Lipids in Arabidopsis thaliana seedling shoots by negative-mode LC-MS with ion mobility

Whole above-ground parts of 17-day-old Arabidopsis thaliana Col-0 plants, grown on sucrose-containing agar at 22 °C under long days, were pooled two plants at a time. Lipids were extracted with chloroform/methanol/water and separated by reversed-phase chromatography. They were then detected in negative ion mode on a trapped ion mobility time-of-flight instrument. Negative mode favours anionic lipids such as phosphatidylglycerol, phosphatidylinositol and the sulfolipid SQDG, alongside galactolipids and phospholipids.

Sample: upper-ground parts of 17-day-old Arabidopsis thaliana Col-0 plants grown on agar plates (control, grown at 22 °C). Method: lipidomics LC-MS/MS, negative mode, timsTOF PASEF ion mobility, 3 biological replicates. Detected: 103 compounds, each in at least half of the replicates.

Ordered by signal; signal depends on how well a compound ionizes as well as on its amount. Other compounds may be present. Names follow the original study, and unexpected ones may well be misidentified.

MGDG 16:3_18:3; PG 16:0_18:3; PE 16:0_18:2; PG 16:1_18:3; MGDG 18:3_18:3; PE 16:0_18:3; PE 18:2_18:3; PE 18:2_18:2; PC 16:0_18:2; PC 18:2_18:3; PC 18:2_18:2; PI 34:3; PC 16:0_18:3; PI 16:0_18:2; SQDG 34:3; PG 16:0_18:2; MGDG 16:2_18:3; DGDG 18:3_18:3; PG 16:0_18:1; SQDG 18:3_18:3; PG 16:0_16:1; PE 18:3_18:3; PE 18:0_18:2; PC 18:1_18:2; FA 26:0; PE 18:1_18:2; PC 18:3_18:3.
PG 16:0_16:0; DGDG 16:0_18:3; MGDG 16:0_18:3; PC 18:0_18:2; MGDG 16:2_18:2; MGDG 18:2_18:3; DGDG 16:3_18:3; PC 16:0_18:1; SQDG 34:2; PE 22:0_18:2; FA 30:0; PG 16:0_18:0; FA 28:0; MGDG 16:0_18:2; SQDG 36:5; PE 24:0_18:2; HexCer 18:1;O3/24:1;O; FA 24:0; PI 18:3_18:3; PE 16:0_18:1; DGDG 16:0_18:2; PS 40:2; PE 20:0_18:2; MGDG 16:0_18:1; PI 36:5; MGDG 18:2_18:2; PE 18:2_20:2.
PI 34:2; DGDG 18:2_18:3; HexCer 42:1;O4; PE 20:1_18:2; PE 24:1_18:2; HexCer 18:1;O3/22:0;O; FA 16:1; PI 36:2; PS 16:0_18:2; PC 18:0_18:1; PG 18:3_18:4; DGDG 16:2_18:3; PG 18:3_18:3; DGDG 16:0_18:1; PI 36:3; PS 42:2; FA 14:0; DGDG 18:0_18:3; PC 34:4; PC 38:5; PE 20:2_18:3; PS 34:3; PE 16:0_16:2; MGDG 18:1_18:2; PS 38:2; AHexSIS 18:2; MGDG 16:3_16:3.
AHexSIS 16:0; PC 38:4; MGDG 16:0_16:3; PC 16:3_18:3; PS 18:0_18:2; PS 42:3; PC 18:2_16:3; PC 38:3; PS 40:3; PS 38:3; DGDG 18:2_18:2; PE 16:0_16:3; PG 18:1_18:1; DGDG 16:0_16:0; FA 34:1; DGDG 16:1_18:3; PC 32:2; PC 16:0_16:3; DGDG 34:0; DGDG 38:6; PE 20:0_18:3; MGDG 18:1_18:1.

The galactolipid MGDG 16:3_18:3 leads the list. Arabidopsis is a so-called 16:3 plant, and this species comes from the plastid (prokaryotic) galactolipid pathway that builds thylakoid membranes. PG 16:1_18:3 is prominent, consistent with the chloroplast-specific PG that carries trans-Δ3-hexadecenoic acid, and signal intensities are not comparable between lipid classes because each ionizes differently.